# Rattus norvegicus Znrd2 – Zinc ribbon domain containing 2

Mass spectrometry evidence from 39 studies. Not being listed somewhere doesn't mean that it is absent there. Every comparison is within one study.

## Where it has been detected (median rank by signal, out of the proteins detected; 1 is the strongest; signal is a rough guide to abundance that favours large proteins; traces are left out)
trigeminal ganglion  #1100 of 4800 (1 study)
PC12 cells  #1100 of 3700 (2 studies, 960 to 1300)
visual cortex  #880 of 1900 (1 study)
testis  #1300 of 4400 (2 studies, 1000 to 1600)
astrocytes  #1200 of 3700 (1 study)
INS-1 cells  #1600 of 4600 (1 study)
frontal cortex  #1800 of 4800 (1 study)
INS-1E cells  #2100 of 6300 (2 studies, 1600 to 2600)
heart left ventricle  #1700 of 3900 (1 study)
submandibular gland  #1900 of 4700 (1 study)
lung  #2400 of 7600 (2 studies, 2200 to 2500)
cardiomyocytes  #1800 of 4000 (1 study)
cerebellar white matter  #2000 of 4900 (1 study)
brain  #2300 of 6100 (2 studies, 2000 to 2700)
cerebellum molecular layer  #2100 of 5100 (1 study)
kidney  #2700 of 7300 (3 studies, 2100 to 2900)
hippocampus  #2200 of 4600 (6 studies, 1400 to 3600)
bone marrow mesenchymal stromal cells  #2800 of 7300 (1 study)
cortical neurons  #2300 of 4700 (1 study)
liver  #2200 of 4100 (4 studies, 1500 to 2900)
medial prefrontal cortex  #2300 of 4500 (1 study)
heart  #2400 of 4500 (4 studies, 2100 to 2500)
nucleus accumbens  #2400 of 4600 (1 study)
thymus  #2400 of 3800 (1 study)
medial amygdala  #2700 of 4500 (1 study)
spinal cord  #3300 of 6700 (2 studies, 2700 to 3900)
NR8383 cells  #3800 of 6000 (1 study)
neurointermediate lobe of pituitary  #4300 of 7000 (1 study)

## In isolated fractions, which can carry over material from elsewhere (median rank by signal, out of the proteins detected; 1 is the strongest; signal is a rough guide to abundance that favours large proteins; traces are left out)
INS-1E cells, cytoplasm  #980 of 6800 (1 study)
INS-1E cells, nucleus  #2800 of 9300 (1 study)

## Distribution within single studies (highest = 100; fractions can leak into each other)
testis 100, kidney 40, skeletal muscle 30, lung 27
fractions of INS-1E cells: cytoplasm 100, whole 23, nucleus 18, membranes 5

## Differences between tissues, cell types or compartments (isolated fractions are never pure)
Rattus norvegicus INS-1E cells | cytoplasm vs total lysate | 3.4x higher (n=3)
Rattus norvegicus INS-1E cells | membrane fraction vs total lysate | 4.4x lower (n=3)
Rattus norvegicus | lung vs kidney | 1.6x lower (n=4)
Rattus norvegicus | testis vs kidney | 2.6x higher (n=4)